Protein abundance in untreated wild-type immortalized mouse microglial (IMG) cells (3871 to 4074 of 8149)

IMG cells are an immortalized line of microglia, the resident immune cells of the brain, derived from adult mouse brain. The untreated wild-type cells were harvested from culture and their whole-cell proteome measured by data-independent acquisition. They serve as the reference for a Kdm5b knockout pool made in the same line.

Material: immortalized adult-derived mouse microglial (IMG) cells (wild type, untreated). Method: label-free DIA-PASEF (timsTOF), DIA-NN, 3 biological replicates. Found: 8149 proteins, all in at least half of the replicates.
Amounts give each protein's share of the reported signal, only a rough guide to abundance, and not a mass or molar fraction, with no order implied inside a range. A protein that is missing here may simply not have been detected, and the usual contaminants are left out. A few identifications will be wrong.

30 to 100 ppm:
* 0610009B22Rik – RIKEN cDNA 0610009B22 gene
* Aars2 – Alanine--tRNA ligase, mitochondrial
* Abhd16a – Phosphatidylserine lipase ABHD16A
* Acad12 – Acyl-Coenzyme A dehydrogenase family, member 12
* Agfg2 – Arf-GAP domain and FG repeat-containing protein 2
* Agpat4 – 1-acyl-sn-glycerol-3-phosphate acyltransferase delta
* Alms1 – Centrosome-associated protein ALMS1
* Amfr – E3 ubiquitin-protein ligase AMFR
* Ankrd13a – Ankyrin repeat domain-containing protein 13A
* Ap4b1 – AP-4 complex subunit beta-1
* Ap4s1 – AP-4 complex subunit sigma-1
* Aptx – Aprataxin
* Arb2a – Cotranscriptional regulator ARB2A
* Arfgap3 – ADP-ribosylation factor GTPase-activating protein 3
* Arfgef1 – Brefeldin A-inhibited guanine nucleotide-exchange protein 1
* Arfgef3 – Brefeldin A-inhibited guanine nucleotide-exchange protein 3
* Armt1 – Damage-control phosphatase ARMT1
* Arpc1a – Actin-related protein 2/3 complex subunit 1A
* Arr3 – Arrestin-C
* Ascc2 – Activating signal cointegrator 1 complex subunit 2
* Bnip2 – BCL2/adenovirus E1B 19 kDa protein-interacting protein 2
* Brat1 – Integrator complex assembly factor BRAT1
* Brd3 – Bromodomain-containing protein 3
* Bud23 – 18S rRNA (guanine-N(7))-methyltransferase
* Cald1 – Caldesmon 1
* Card9 – Caspase recruitment domain-containing protein 9
* Castor2 – Cytosolic arginine sensor for mTORC1 subunit 2
* Ccdc134 – Coiled-coil domain-containing protein 134
* Ccdc43 – Coiled-coil domain-containing protein 43
* Ccnk – Cyclin-K
* Cd200r4 – Cell surface glycoprotein CD200 receptor 4
* Cdc27 – Cell division cycle protein 27 homolog
* Chid1 – Chitinase domain-containing protein 1
* Chkb – Choline/ethanolamine kinase
* Cisd3 – CDGSH iron-sulfur domain-containing protein 3, mitochondrial
* Clip2 – CAP-Gly domain-containing linker protein 2
* Cmc1 – COX assembly mitochondrial protein homolog
* Coa7 – Cytochrome c oxidase assembly factor 7
* Crat – Carnitine O-acetyltransferase
* Creld1 – Protein disulfide isomerase Creld1
* Crot – Peroxisomal carnitine O-octanoyltransferase
* Csta2 – 2010005H15Rik protein
* Cyp51a1 – Lanosterol 14-alpha demethylase
* Dctn6 – Dynactin subunit 6
* Ddrgk1 – DDRGK domain-containing protein 1
* Ddx49 – Probable ATP-dependent RNA helicase DDX49
* Decr2 – Peroxisomal 2,4-dienoyl-CoA reductase [(3E)-enoyl-CoA-producing]
* Dhps – Deoxyhypusine synthase
* Diaph2 – Protein diaphanous homolog 2
* Dnttip1 – Deoxynucleotidyltransferase terminal-interacting protein 1
* Dym – Dymeclin
* Dyrk1a – Dual specificity tyrosine-phosphorylation-regulated kinase 1A
* Eci2 – Enoyl-CoA delta isomerase 2
* Eif1ad – Probable RNA-binding protein EIF1AD
* Ercc6l – DNA excision repair protein ERCC-6-like
* Fabp3 – Fatty acid-binding protein, heart
* Faim – Fas apoptotic inhibitory molecule 1
* Fhip2a – FHF complex subunit HOOK interacting protein 2A
* Fndc3a – Fibronectin type-III domain-containing protein 3A
* Fntb – Protein farnesyltransferase subunit beta
* Fra10ac1 – Protein FRA10AC1 homolog
* FRRS1 – Ferric-chelate reductase 1
* Fxn – Frataxin, mitochondrial
* Galnt1 – Polypeptide N-acetylgalactosaminyltransferase 1
* Galnt2 – Polypeptide N-acetylgalactosaminyltransferase 2
* Gamt – Guanidinoacetate N-methyltransferase
* Gdi1 – Rab GDP dissociation inhibitor alpha
* Gemin8 – Gem-associated protein 8
* Ggact – Gamma-glutamylaminecyclotransferase
* Ggh – Gamma-glutamyl hydrolase
* Gm2a – Ganglioside GM2 activator
* Gosr2 – Golgi SNAP receptor complex member 2
* Gstm5 – Glutathione S-transferase Mu 5
* Hdac10 – Polyamine deacetylase HDAC10
* Hdac6 – Protein deacetylase HDAC6
* Hgh1 – Protein HGH1 homolog
* Hikeshi – Protein Hikeshi
* Hnrnph3 – Heterogeneous nuclear ribonucleoprotein H3
* Hs2st1 – Heparan sulfate 2-O-sulfotransferase 1
* Hsdl1 – Inactive hydroxysteroid dehydrogenase-like protein 1
* Hsdl2 – Hydroxysteroid dehydrogenase-like protein 2
* Ikzf1 – DNA-binding protein Ikaros
* Il1rn – Interleukin-1 receptor antagonist protein
* Incenp – Inner centromere protein
* Inpp5b – Type II inositol 1,4,5-trisphosphate 5-phosphatase
* Ints9 – Integrator complex subunit 9
* Irf2bp1 – Interferon regulatory factor 2-binding protein 1
* Isg20l2 – Interferon-stimulated 20 kDa exonuclease-like 2
* Itgb5 – Integrin beta-5
* Itm2b – Integral membrane protein 2B
* Jun – Transcription factor Jun
* Kdm5a – Lysine-specific demethylase 5A
* Keap1 – Kelch-like ECH-associated protein 1
* Kif11 – Kinesin-like protein KIF11
* Kif15 – Kinesin-like protein KIF15
* Lpl – Lipoprotein lipase
* Lrrc41 – Leucine-rich repeat-containing protein 41
* Lyrm4 – LYR motif-containing protein 4
* Man2a1 – Alpha-mannosidase 2
* Map3k7 – Mitogen-activated protein kinase kinase kinase 7
* Map4k4 – Mitogen-activated protein kinase kinase kinase kinase 4
* Map7d1 – MAP7 domain-containing protein 1
* Maz – Myc-associated zinc finger protein
* Mboat7 – Membrane-bound acylglycerophosphatidylinositol O-acyltransferase MBOAT7
* Mcat – Malonyl-CoA-acyl carrier protein transacylase, mitochondrial
* Mdc1 – Mediator of DNA damage checkpoint protein 1
* Med24 – Mediator of RNA polymerase II transcription subunit 24
* Mindy3 – Ubiquitin carboxyl-terminal hydrolase MINDY-3
* Mov10 – Putative helicase MOV-10
* Mrc1 – Macrophage mannose receptor 1
* Mrtfa – Myocardin-related transcription factor A
* Myo9b – Unconventional myosin-IXb
* Napsa – Napsin-A
* Nars2 – Asparaginyl-tRNA synthetase
* Ncbp3 – Nuclear cap-binding protein subunit 3
* Nfatc2ip – NFATC2-interacting protein
* Noa1 – Nitric oxide-associated protein 1
* Nol12 – Nucleolar protein 12
* Nr3c1 – Glucocorticoid receptor
* Nrf1 – Nuclear respiratory factor 1
* Nsun5 – 28S rRNA (cytosine-C(5))-methyltransferase
* Ogfod1 – Prolyl 3-hydroxylase OGFOD1
* Opa3 – Optic atrophy 3 protein homolog
* Pafah1b3 – Platelet-activating factor acetylhydrolase IB subunit alpha1
* Parl – Presenilin-associated rhomboid-like protein, mitochondrial
* Patz1 – POZ (BTB) and AT hook-containing zinc finger 1
* Pdp2 – [Pyruvate dehydrogenase [acetyl-transferring]]-phosphatase 2, mitochondrial
* Peds1 – Plasmanylethanolamine desaturase 1
* Phf10 – PHD finger protein 10
* Pi4kb – Phosphatidylinositol 4-kinase beta
* Pinx1 – PIN2/TERF1-interacting telomerase inhibitor 1
* Plekha2 – Pleckstrin homology domain-containing family A member 2
* Polb – DNA polymerase beta
* Pole3 – DNA polymerase epsilon subunit 3
* Ppcs – Phosphopantothenate--cysteine ligase
* Ppfia1 – Ppfia1 protein
* Prkrip1 – PRKR-interacting protein 1
* Prmt7 – Protein arginine N-methyltransferase 7
* Prorsd1 – Prolyl-tRNA synthetase associated domain-containing protein 1
* Pusl1 – tRNA pseudouridine synthase-like 1
* Q9CRC3 – UPF0235 protein C15orf40 homolog
* Rab11fip5 – Rab11 family-interacting protein 5
* Rai1 – Retinoic acid-induced protein 1
* Ranbp9 – Ran-binding protein 9
* Rasa3 – Ras GTPase-activating protein 3
* Rasa4 – Ras GTPase-activating protein 4
* Rbck1 – RanBP-type and C3HC4-type zinc finger-containing protein 1
* Rbks – Ribokinase
* Rela – Transcription factor p65
* Rif1 – Telomere-associated protein RIF1
* Riok3 – Serine/threonine-protein kinase RIO3
* Rnaseh2c – Ribonuclease H2 subunit C
* Rnf113a2 – Ring finger protein 113A2
* Rnf149 – E3 ubiquitin-protein ligase RNF149
* Rpp38 – Ribonuclease P protein subunit p38
* Runx1 – Runt-related transcription factor 1
* Scaf8 – SR-related and CTD-associated factor 8
* Sec16a – Protein transport protein Sec16A
* Secisbp2 – Selenocysteine insertion sequence-binding protein 2
* Sestd1 – SEC14 domain and spectrin repeat-containing protein 1
* Shfl – Shiftless antiviral inhibitor of ribosomal frameshifting protein homolog
* Slc12a7 – Solute carrier family 12 member 7
* Slx9 – Ribosome biogenesis protein SLX9 homolog
* Smad2 – Mothers against decapentaplegic homolog 2
* Smad4 – Mothers against decapentaplegic homolog 4
* Smpd2 – Sphingomyelin phosphodiesterase 2
* Snx18 – Sorting nexin-18
* Spart – Spartin
* Spryd3 – SPRY domain-containing 3
* Tarbp1 – tRNA (guanosine(18)-2'-O)-methyltransferase TARBP1
* Tbc1d22a – TBC1 domain family member 22A
* Tdg – G/T mismatch-specific thymine DNA glycosylase
* Tec – Tyrosine-protein kinase Tec
* Tefm – Transcription elongation factor, mitochondrial
* Tmem104 – Transmembrane protein 104
* Tmem168 – Transmembrane protein 168
* Tmem30a – Cell cycle control protein 50A
* Tpx2 – Targeting protein for Xklp2
* Trappc6b – Trafficking protein particle complex subunit 6B
* Trmu – Mitochondrial tRNA-specific 2-thiouridylase 1
* Trp53rka – Non-specific serine/threonine protein kinase
* Trub2 – Pseudouridylate synthase TRUB2, mitochondrial
* Txndc9 – Thioredoxin domain-containing protein 9
* Ubac2 – Ubiquitin-associated domain-containing protein 2
* Ube2a – Ubiquitin-conjugating enzyme E2 A
* Ube2e2 – Ubiquitin-conjugating enzyme E2 E2
* Ube2q1 – Ubiquitin-conjugating enzyme E2 Q1
* Ube2r2 – Ubiquitin-conjugating enzyme E2 R2
* Ubr2 – E3 ubiquitin-protein ligase UBR2
* Ubr7 – Putative E3 ubiquitin-protein ligase UBR7
* Uevld – Ubiquitin-conjugating enzyme E2 variant 3
* Usf2 – Upstream stimulatory factor 2
* Wdr13 – WD repeat-containing protein 13
* Wdr37 – WD repeat-containing protein 37
* Wtap – Pre-mRNA-splicing regulator WTAP
* Xpc – DNA repair protein complementing XP-C cells homolog
* Xpr1 – Solute carrier family 53 member 1
* Ythdf1 – YTH domain-containing family protein 1
* Zc3h4 – Zinc finger CCCH domain-containing protein 4
* Zfp346 – Zinc finger protein 346
* Zfpl1 – Zinc finger protein-like 1
* Zmym4 – Zinc finger MYM-type protein 4
* Znf280c – Zinc finger protein 280C
* Znhit6 – Box C/D snoRNA protein 1